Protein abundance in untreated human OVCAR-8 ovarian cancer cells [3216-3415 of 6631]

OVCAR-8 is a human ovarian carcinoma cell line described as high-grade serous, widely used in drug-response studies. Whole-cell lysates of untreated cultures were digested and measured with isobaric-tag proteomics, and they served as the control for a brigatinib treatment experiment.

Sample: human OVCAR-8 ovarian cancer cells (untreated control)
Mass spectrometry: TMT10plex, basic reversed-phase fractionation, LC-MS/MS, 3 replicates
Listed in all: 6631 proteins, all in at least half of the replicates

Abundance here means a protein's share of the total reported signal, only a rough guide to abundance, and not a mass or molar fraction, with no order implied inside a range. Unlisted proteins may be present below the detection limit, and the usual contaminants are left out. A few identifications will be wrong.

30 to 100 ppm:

| gene name | name |
| --- | --- |
| ABI1 | Abl interactor 1 |
| ABR | Active breakpoint cluster region-related protein |
| ACOT2/ACOT1/ACOT4 | Acyl-coenzyme A thioesterase 2, mitochondrial |
| AHNAK2 | Protein AHNAK2 |
| AJUBA | LIM domain-containing protein ajuba |
| AKAP17A | A-kinase anchor protein 17A |
| AKT2 | RAC-beta serine/threonine-protein kinase |
| ALKBH5 | RNA demethylase ALKBH5 |
| ANAPC5 | Anaphase-promoting complex subunit 5 |
| APTX | Aprataxin |
| ARGLU1 | Arginine and glutamate-rich protein 1 |
| ASDURF | ASNSD1 upstream open reading frame protein |
| ASPSCR1 | Tether containing UBX domain for GLUT4 |
| ATM | Serine-protein kinase ATM |
| ATP5PB | ATP synthase peripheral stalk subunit b, mitochondrial |
| B4GAT1 | Beta-1,4-glucuronyltransferase 1 |
| BAG4 | BAG family molecular chaperone regulator 4 |
| BAX | Apoptosis regulator BAX |
| BCAP29 | B-cell receptor-associated protein 29 |
| BCL10 | B-cell lymphoma/leukemia 10 |
| C2CD5 | C2 domain-containing protein 5 |
| CARS2 | Probable cysteine--tRNA ligase, mitochondrial |
| CCDC186 | Coiled-coil domain-containing protein 186 |
| CD46 | Membrane cofactor protein |
| CDC34 | Ubiquitin-conjugating enzyme E2 R1 |
| CDK17 | Cyclin-dependent kinase 17 |
| CETN2/CETN1 | Centrin-2 |
| CHCHD4 | Mitochondrial intermembrane space import and assembly protein 40 |
| CHID1 | Chitinase domain-containing protein 1 |
| CHMP5 | Charged multivesicular body protein 5 |
| CHUK | Inhibitor of nuclear factor kappa-B kinase subunit alpha |
| CNOT11 | CCR4-NOT transcription complex subunit 11 |
| COASY | Bifunctional coenzyme A synthase |
| COG8 | Conserved oligomeric Golgi complex subunit 8 |
| COPS7B | COP9 signalosome complex subunit 7b |
| COPZ1 | Coatomer subunit zeta-1 |
| COX5B | Cytochrome c oxidase subunit 5B, mitochondrial |
| COX7A2 | Cytochrome c oxidase subunit 7A2, mitochondrial |
| CRTAP | Cartilage-associated protein |
| CSNK1A1L/CSNK1A1 | Casein kinase I isoform alpha-like |
| CSPP1 | Centrosome and spindle pole-associated protein 1 |
| CTSA | Lysosomal protective protein |
| CYCS | Cytochrome c |
| DHRS1 | Dehydrogenase/reductase SDR family member 1 |
| DHX40 | Probable ATP-dependent RNA helicase DHX40 |
| DRAP1 | Dr1-associated corepressor |
| DUS2 | tRNA-dihydrouridine(20) synthase [NAD(P)+]-like |
| DUT | Deoxyuridine 5'-triphosphate nucleotidohydrolase, mitochondrial |
| EFHD1 | EF-hand domain-containing protein D1 |
| EMC2 | ER membrane protein complex subunit 2 |
| EML3 | Echinoderm microtubule-associated protein-like 3 |
| FAM111A | Serine protease FAM111A |
| FAM98A | Protein FAM98A |
| FANCA | Fanconi anemia group A protein |
| FAR1 | Fatty acyl-CoA reductase 1 |
| FASTKD5 | FAST kinase domain-containing protein 5, mitochondrial |
| FBXL6 | F-box/LRR-repeat protein 6 |
| FUT8 | Alpha-(1,6)-fucosyltransferase |
| GEMIN6 | Gem-associated protein 6 |
| GINS2 | DNA replication complex GINS protein PSF2 |
| GINS4 | DNA replication complex GINS protein SLD5 |
| GIT1 | ARF GTPase-activating protein GIT1 |
| GMPPA | Mannose-1-phosphate guanylyltransferase regulatory subunit alpha |
| GPALPP1 | GPALPP motifs-containing protein 1 |
| GPATCH11 | G patch domain-containing protein 11 |
| GTPBP3 | 5-taurinomethyluridine-[tRNA] synthase subunit GTPB3, mitochondrial |
| GUK1 | Guanylate kinase |
| H2AX | Histone H2AX |
| HMGA2 | High mobility group protein HMGI-C |
| HPF1 | Histone PARylation factor 1 |
| INTS7 | Integrator complex subunit 7 |
| IRF2BP2 | Interferon regulatory factor 2-binding protein 2 |
| IWS1 | Protein IWS1 homolog |
| KCTD5 | BTB/POZ domain-containing protein KCTD5 |
| KHDC4 | KH homology domain-containing protein 4 |
| KIF18A | Kinesin-like protein KIF18A |
| KIF3B | Kinesin-like protein KIF3B |
| KIRREL1 | Kin of IRRE-like protein 1 |
| KLHDC4 | Kelch domain-containing protein 4 |
| KMT2C | Histone-lysine N-methyltransferase 2C |
| LACTB | Serine beta-lactamase-like protein LACTB, mitochondrial |
| LAMP2 | Lysosome-associated membrane glycoprotein 2 |
| LEMD2 | LEM domain-containing protein 2 |
| LENG8 | Leukocyte receptor cluster member 8 |
| LSG1 | Large subunit GTPase 1 homolog |
| LSS | Lanosterol synthase |
| MADD | MAP kinase-activating death domain protein |
| MAVS | Mitochondrial antiviral-signaling protein |
| MB21D2 | Nucleotidyltransferase MB21D2 |
| ME2 | NAD-dependent malic enzyme, mitochondrial |
| MECP2 | Methyl-CpG-binding protein 2 |
| MGAT2 | Alpha-1,6-mannosyl-glycoprotein 2-beta-N-acetylglucosaminyltransferase |
| MGLL | Monoglyceride lipase |
| MGME1 | Mitochondrial genome maintenance exonuclease 1 |
| MICOS13 | MICOS complex subunit MIC13 |
| MIER1 | Mesoderm induction early response protein 1 |
| MINK1 | Misshapen-like kinase 1 |
| MMTAG2 | Multiple myeloma tumor-associated protein 2 |
| MOCS2 | Molybdopterin synthase catalytic subunit |
| MRPL16 | Large ribosomal subunit protein uL16m |
| MRPL4 | Large ribosomal subunit protein uL4m |
| MRPS23 | Small ribosomal subunit protein mS23 |
| MTIF2 | Translation initiation factor IF-2, mitochondrial |
| NAA38 | N-alpha-acetyltransferase 38, NatC auxiliary subunit |
| NDUFB11 | NADH dehydrogenase [ubiquinone] 1 beta subcomplex subunit 11, mitochondrial |
| NOA1 | Nitric oxide-associated protein 1 |
| NOP53 | Ribosome biogenesis protein NOP53 |
| NT5DC1 | 5'-nucleotidase domain-containing protein 1 |
| NUP37 | Nucleoporin Nup37 |
| ORC6 | Origin recognition complex subunit 6 |
| OXA1L | Mitochondrial inner membrane protein OXA1L |
| PALMD/VPS13C | Palmdelphin |
| PANK3 | Pantothenate kinase 3 |
| PARVA | Alpha-parvin |
| PFDN5 | Prefoldin subunit 5 |
| PHF2 | Lysine-specific demethylase PHF2 |
| PIGS | GPI-anchor transamidase component PIGS |
| PIH1D1 | PIH1 domain-containing protein 1 |
| PLBD2 | Putative phospholipase B-like 2 |
| PLEKHG4 | Puratrophin-1 |
| PM20D2 | Xaa-Arg dipeptidase |
| PMPCB | Mitochondrial-processing peptidase subunit beta |
| POLR2G | DNA-directed RNA polymerase II subunit RPB7 |
| PPIL1 | Peptidyl-prolyl cis-trans isomerase-like 1 |
| PPP2R5A | Serine/threonine-protein phosphatase 2A 56 kDa regulatory subunit alpha isoform |
| PPP4C | Serine/threonine-protein phosphatase 4 catalytic subunit |
| PREB | Guanine nucleotide-exchange factor SEC12 |
| PRKAG2 | 5'-AMP-activated protein kinase subunit gamma-2 |
| PRPF18 | Pre-mRNA-splicing factor 18 |
| PRPF39 | Pre-mRNA-processing factor 39 |
| PTPA | Serine/threonine-protein phosphatase 2A activator |
| PYCR1 | Pyrroline-5-carboxylate reductase 1, mitochondrial |
| QTRT1 | Queuine tRNA-ribosyltransferase catalytic subunit 1 |
| QTRT2 | Queuine tRNA-ribosyltransferase accessory subunit 2 |
| RAB21 | Ras-related protein Rab-21 |
| RAB8A | Ras-related protein Rab-8A |
| RAD54L2 | Helicase ARIP4 |
| RALBP1 | RalA-binding protein 1 |
| RICTOR | Rapamycin-insensitive companion of mTOR |
| RLIG1 | RNA ligase 1 |
| RNF10 | E3 ubiquitin-protein ligase RNF10 |
| RPF1 | Ribosome production factor 1 |
| RPRD1A | Regulation of nuclear pre-mRNA domain-containing protein 1A |
| RPUSD2 | Pseudouridylate synthase RPUSD2 |
| RRAGA | Ras-related GTP-binding protein A |
| S100A2 | Protein S100-A2 |
| SAP130 | Histone deacetylase complex subunit SAP130 |
| SCML2 | Sex comb on midleg-like protein 2 |
| SCO2 | Protein SCO2 homolog, mitochondrial |
| SFXN3 | Sideroflexin-3 |
| SH3BP1 | SH3 domain-binding protein 1 |
| SLC12A2 | Solute carrier family 12 member 2 |
| SLC25A12 | Electrogenic aspartate/glutamate antiporter SLC25A12, mitochondrial |
| SLC44A2 | Choline transporter-like protein 2 |
| SLU7 | Pre-mRNA-splicing factor SLU7 |
| SMYD4 | Protein-lysine N-methyltransferase SMYD4 |
| SNF8 | Vacuolar-sorting protein SNF8 |
| SPAG1 | Sperm-associated antigen 1 |
| SRFBP1 | Serum response factor-binding protein 1 |
| STK39 | STE20/SPS1-related proline-alanine-rich protein kinase |
| STRN | Striatin |
| STX18 | Syntaxin-18 |
| STXBP1 | Syntaxin-binding protein 1 |
| SUN2 | SUN domain-containing protein 2 |
| SYNE1 | Nesprin-1 |
| TAB1 | TGF-beta-activated kinase 1 and MAP3K7-binding protein 1 |
| TADA3 | Transcriptional adapter 3 |
| TAF4 | Transcription initiation factor TFIID subunit 4 |
| TCEAL6/TCEAL3/TCEAL5 | Transcription elongation factor A protein-like 6 |
| TDRKH | Tudor and KH domain-containing protein |
| TEX264 | Testis-expressed protein 264 |
| TFE3/FFAR4 | Transcription factor E3 |
| TIMM10 | Mitochondrial import inner membrane translocase subunit Tim10 |
| TLE4 | Transducin-like enhancer protein 4 |
| TMED7 | Transmembrane emp24 domain-containing protein 7 |
| TMEM33 | Transmembrane protein 33 |
| TMEM65 | Transmembrane protein 65 |
| TNK2 | Activated CDC42 kinase 1 |
| TNRC6B | Trinucleotide repeat-containing gene 6B protein |
| TOM1L2 | TOM1-like protein 2 |
| TOX4/TOX/TOX2/… | TOX high mobility group box family member 4 |
| TP53 | Cellular tumor antigen p53 |
| TRAPPC3 | Trafficking protein particle complex subunit 3 |
| TRIP4 | Activating signal cointegrator 1 |
| UBE2V2 | Ubiquitin-conjugating enzyme E2 variant 2 |
| UBE4A | Ubiquitin conjugation factor E4 A |
| UBFD1 | Ubiquitin domain-containing protein UBFD1 |
| UBR7 | Putative E3 ubiquitin-protein ligase UBR7 |
| UNC13D | Protein unc-13 homolog D |
| UQCR10 | Cytochrome b-c1 complex subunit 9 |
| USP1 | Ubiquitin carboxyl-terminal hydrolase 1 |
| UTP11 | Probable U3 small nucleolar RNA-associated protein 11 |
| VPS25 | Vacuolar protein-sorting-associated protein 25 |
| VPS53 | Vacuolar protein sorting-associated protein 53 homolog |
| XPO6 | Exportin-6 |
| ZFAND1 | AN1-type zinc finger protein 1 |
| ZMPSTE24 | CAAX prenyl protease 1 homolog |
| ZMYM2 | Zinc finger MYM-type protein 2 |
| ZNF451/YPEL3 | E3 SUMO-protein ligase ZNF451 |
| ZNF48 | Zinc finger protein 48 |